**KAT14 – Cysteine-rich protein 2-binding protein in Homo sapiens**

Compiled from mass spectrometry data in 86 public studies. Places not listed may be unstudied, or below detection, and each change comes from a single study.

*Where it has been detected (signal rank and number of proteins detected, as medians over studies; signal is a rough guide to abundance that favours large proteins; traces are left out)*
- HUVEC; rank 3200 of 6500 (1 study)
- MAST109 cells; rank 3800 of 8700 (1 study)
- Merkel cell carcinoma xenograft tumor (Homo sapiens with Mus musculus); rank 4200 of 11000 (1 study)
- RC-K8 cells; rank 3700 of 7800 (1 study)
- Mast97 cells; rank 3900 of 8700 (1 study)
- KCNR cells; rank 3900 of 8700 (1 study)
- D283 Med cells; rank 4200 of 9600 (1 study)
- embryoid bodies; rank 3700 of 7200 (1 study)
- TIG-3 cells; rank 3600 of 6700 (1 study)
- Flp-In T-REx 293 cells; rank 4000 of 8300 (1 study)
- Jurkat cells; rank 4100 of 7700 (1 study)
- JJN-3 cells; rank 4300 of 8400 (1 study)
- iPSC-derived dopaminergic neurons; rank 4500 of 8800 (1 study)
- induced pluripotent stem cells; rank 4300 of 8000 (3 studies, 4100 to 5400)
- MEL202 R625G-DEG cells; rank 4300 of 7900 (1 study)
- HEK293 cells; rank 4600 of 8800 (4 studies, 2900 to 7100)
- CD4+ T cells; rank 4300 of 7700 (1 study)
- hESC-derived organoids; rank 4300 of 7200 (1 study)
- DAOY cells; rank 4300 of 7000 (1 study)
- NALM-6 cells; rank 4600 of 8100 (1 study)
- MDA-MB-231 cells; rank 4600 of 7900 (2 studies, 3400 to 5800)
- LP-1 cells; rank 4700 of 8100 (1 study)
- HEK293T cells; rank 4800 of 8500 (7 studies, 1900 to 6600)
- N/TERT-1 keratinocytes; rank 4400 of 6900 (1 study)
- Huh7 cells; rank 5100 of 9100 (2 studies, 4800 to 5400)
- HAP1 cells; rank 4500 of 7100 (1 study)
- HCT116 cells; rank 5600 of 11000 (1 study)
- MDA-MB-468 cells; rank 5600 of 11000 (1 study)
- HT-29 cells; rank 4800 of 7500 (1 study)
- U937 cells; rank 4800 of 7300 (1 study)
- SK-MEL-28 cells; rank 5900 of 11000 (1 study)
- skin tumor; rank 4500 of 6500 (1 study)
- A549 cells; rank 5000 of 7900 (1 study)
- KBM-7 cells; rank 5000 of 7500 (1 study)
- medulloblastoma; rank 5200 of 8200 (1 study)
- medulloblastoma tumor; rank 5300 of 8300 (1 study)
- 1321N1 cells; rank 6100 of 11000 (1 study)
- iPSC-derived cardiomyocytes; rank 6100 of 11000 (1 study)
- NCI-H929 cells; rank 5400 of 8500 (1 study)
- OPM-2 cells; rank 5400 of 8100 (1 study)
- ARPE-19 cells; rank 5500 of 8300 (1 study)
- SH-SY5Y cells; rank 5800 of 9400 (3 studies, 3600 to 5900)
- SEM cells; rank 5400 of 8100 (1 study)
- iPSC-derived neural cells; rank 5500 of 8300 (1 study)
- OCI-Ly1 cells; rank 5400 of 7900 (1 study)
- KYSE-270 cells; rank 5600 of 8300 (1 study)
- trophectoderm-like cells; rank 5800 of 8600 (1 study)
- LS180 cells; rank 6500 of 11000 (1 study)
- HT-1080 cells; rank 5800 of 8900 (1 study)
- K562 cells; rank 5500 of 7900 (2 studies, 5400 to 5700)
- embryonic stem cells; rank 6000 of 9300 (2 studies, 5800 to 6200)
- T-REx-293 cells; rank 5900 of 8900 (1 study)
- NCI-H660 cells; rank 6300 of 9500 (1 study)
- PSN1 cells; rank 6200 of 8900 (1 study)
- kidney tubular epithelial cells; rank 6400 of 9200 (1 study)
- prostate cancer cells; rank 6700 of 9600 (1 study)

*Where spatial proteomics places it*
- nucleus; NCI-H2009 cells, NCI-H727 cells, HEK293 cells, iNeurons

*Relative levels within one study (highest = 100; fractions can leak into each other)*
- GIN8 cells 100, GIN28 cells 73
- fractions of neural stem cells: nucleus 100, whole 33, cytosol 25

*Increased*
- EBV infection (4 days) vs uninfected [primary B cells isolated from human peripheral blood and cultured]: 1.3-fold (n=3)
- EBV infection (7 days) vs uninfected [primary B cells isolated from human peripheral blood and cultured]: 1.4-fold (n=3)
- chronic heat stress 39 °C for 1 day vs 37 °C, Hsp90β knockout [human HEK293T cells]: 1.6-fold (n=3)
- day 1 vs day 0 of neuronal differentiation [H9 human embryonic stem cells differentiating into induced neurons by NGN2 induction]: 1.9-fold (n=2)
- day 2 vs day 0 of neuronal differentiation [H9 human embryonic stem cells differentiating into induced neurons by NGN2 induction]: 1.8-fold (n=2)
- day 4 vs day 0 of neuronal differentiation [H9 human embryonic stem cells differentiating into induced neurons by NGN2 induction]: 1.8-fold (n=2)
- day 6 vs day 0 of neuronal differentiation [H9 human embryonic stem cells differentiating into induced neurons by NGN2 induction]: 2.3-fold (n=2)
- day 12 vs day 0 of neuronal differentiation [H9 human embryonic stem cells differentiating into induced neurons by NGN2 induction]: 1.4-fold (n=2)
- large cell neuroendocrine carcinoma vs adenocarcinoma [early-stage non-small cell lung cancer tumours]: 1.4-fold (n=10)

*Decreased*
- adrenocortical tumour vs normal adrenal tissue [adrenal gland tissue from children]: 1.8-fold (n=32)
- osteogenic induction for 14 days vs growth medium (day 0), mock control cells [human ASC/TERT1 adipose-derived mesenchymal stem cells carrying an empty vector]: 1.8-fold (n=3)
- osteogenic induction for 14 days vs growth medium (day 0), control shRNA cells [human ASC/TERT1 adipose-derived mesenchymal stem cells carrying a control shRNA vector]: 2.6-fold (n=3)
- Ngn2-induced neurons (18 days) vs hiPSCs [human hiPSC-derived Ngn2-induced neurons vs human hiPSCs]: 2.5-fold (n=2)
- day 10 vs day 0 of neuronal differentiation [H9 human embryonic stem cells differentiating into induced neurons by NGN2 induction]: 1.4-fold (n=2)
- day 7 of neuronal differentiation vs undifferentiated iPSCs [human KOLF2.1J iPSCs differentiated into neurons in culture]: 1.8-fold (n=5)
- day 10 of neuronal differentiation vs undifferentiated iPSCs [human KOLF2.1J iPSCs differentiated into neurons in culture]: 2-fold (n=5)
- day 14 of neuronal differentiation vs undifferentiated iPSCs [human KOLF2.1J iPSCs differentiated into neurons in culture]: 2.7-fold (n=5)
- day 21 of neuronal differentiation vs undifferentiated iPSCs [human KOLF2.1J iPSCs differentiated into neurons in culture]: 2.9-fold (n=5)
- day 28 of neuronal differentiation vs undifferentiated iPSCs [human KOLF2.1J iPSCs differentiated into neurons in culture]: 4.3-fold (n=5)
- chronic BRAF-inhibitor resistant vs parental, both DMSO-treated [human K029A melanoma cells]: 1.4-fold (n=3)
- palbociclib (7 days) vs DMSO, in serum-containing medium [human MDA-MB-231 breast cancer cells]: 1.7-fold (n=2)
- palbociclib (7 days) vs DMSO, serum-free medium for the last 24 h [human MDA-MB-231 breast cancer cells]: 1.5-fold (n=3)
- compound T (48 h) vs DMSO [human PC3 cells]: quantified only in PC3 DMSO (n=3)
- temozolomide for 6 days vs untreated [human U251 glioblastoma cells under continuous temozolomide treatment]: 1.7-fold (n=5)
- 1 nM R1881 for 28 h vs DMSO [human VCaP prostate cancer cells after 2 days in hormone-deprived medium]: 1.7-fold (n=3)

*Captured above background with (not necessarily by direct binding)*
- RAF1-TurboID vs GFP-TurboID, both in full medium [streptavidin pull-downs of biotinylated proteins from human cells with doxycycline-inducible TurboID fusions]: 2.1-fold (n=3)
- RAF1 catalytic domain-TurboID vs GFP-TurboID, both in full medium [streptavidin pull-downs of biotinylated proteins from human cells with doxycycline-inducible TurboID fusions]: 6.4-fold (n=3)
- RAF1 catalytic domain-TurboID vs GFP-TurboID, both serum starved for 20 h [streptavidin pull-downs of biotinylated proteins from human cells with doxycycline-inducible TurboID fusions]: 6.5-fold (n=3)
- RAF1 catalytic domain-TurboID vs GFP-TurboID, both amino acid starved for 30 min [streptavidin pull-downs of biotinylated proteins from human cells with doxycycline-inducible TurboID fusions]: 6-fold (n=3)
- PLK1-3HA pull-down vs control pull-down [anti-HA pull-downs from human cultured cells arrested in mitosis with nocodazole and treated with BI-2536]: quantified only in PLK1-3HA (n=6)
- anti-IGF2BP3 pull-down vs control IgG, DMSO vehicle [anti-IGF2BP3 or control IgG immunoprecipitates from human HCT116 cells]: quantified only in IGF2BP3 DMSO (n=3)
- anti-IGF2BP3 pull-down with RNase wash vs control IgG, DMSO vehicle [anti-IGF2BP3 or control IgG immunoprecipitates from human HCT116 cells]: quantified only in IGF2BP3 DMSO RNase (n=3)
- HDAC1-BirA* pull-down vs BirA*-NLS [streptavidin pull-downs from human HEK293T cells transiently expressing BirA* fusion proteins]: 2.8-fold (n=3)
- BirA*-CoREST1 pull-down vs BirA*-NLS [streptavidin pull-downs from human HEK293T cells transiently expressing BirA* fusion proteins]: 3.5-fold (n=3)
- BirA*-PHF21A pull-down vs BirA*-NLS [streptavidin pull-downs from human HEK293T cells transiently expressing BirA* fusion proteins]: 6.4-fold (n=3)
- C-terminal BirA-PAX3-FOXO1 proximity labelling vs BirA alone [streptavidin pull-downs of biotinylated proteins from human HEK293T cells]: quantified only in C-BirA PAX3-FOXO1 (n=4)
- TurboID-Δ133p53β pull-down vs TurboID alone [streptavidin pull-downs from human U2OS Flp-In T-REx cells expressing TurboID fusions, induced with tetracycline for 24 h]: quantified only in Δ133p53β (n=3)
- SUMO2/3 pull-down vs IgG control pull-down, vehicle-treated [RIME chromatin pull-downs from human VCaP cells]: quantified only in SUMO DMSO vehicle (n=3)

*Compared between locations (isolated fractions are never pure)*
- nucleus vs cytosol, resting cells [Homo sapiens CD4+ T cells]: 5.9-fold higher (n=3)
- nuclear vs cytoplasmic fraction, mock-infected [Homo sapiens foreskin fibroblasts]: quantified only in Nucleus mock (n=3)
- nuclear fraction vs cytoplasmic fraction [Homo sapiens HEK293F cells]: quantified only in nucleus input (n=4)
- nucleus vs whole cell input [human neural stem cells]: 2.6-fold higher (n=4)
- nucleus vs cytosol [human neural stem cells]: 3.2-fold higher (n=4)

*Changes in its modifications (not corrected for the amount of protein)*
- S285 phosphorylation (Q9H8E8): HBSS starvation (1 h) vs fed DMEM [human A549 cells]: 2.2-fold higher (n=6)
- S285 phosphorylation (Q9H8E8): 30 min anti-IgM stimulation vs unstimulated, both with DMSO solvent [human BL-2 Burkitt lymphoma cells]: 1.4-fold lower (n=2)
- S285 phosphorylation (Q9H8E8): copanlisib plus subasumstat (24 h) vs vehicle control (24 h) [human pancreatic ductal adenocarcinoma cells]: 2.4-fold higher (n=3)
- S416 phosphorylation (Q9H8E8): copanlisib plus subasumstat (24 h) vs vehicle control (24 h) [human pancreatic ductal adenocarcinoma cells]: 1.8-fold higher (n=3)
- S416 phosphorylation (Q9H8E8): LB-100 (4 µM, 12 h) vs untreated [human SW-480 colorectal adenocarcinoma cells]: 2.6-fold lower (n=4)
- T289 phosphorylation (Q9H8E8): copanlisib plus subasumstat (24 h) vs vehicle control (24 h) [human pancreatic ductal adenocarcinoma cells]: 2-fold higher (n=3)
- T431 and/or S433 and/or S436 phosphorylation (Q9H8E8): copanlisib plus subasumstat (24 h) vs vehicle control (24 h) [human pancreatic ductal adenocarcinoma cells]: 1.6-fold higher (n=3)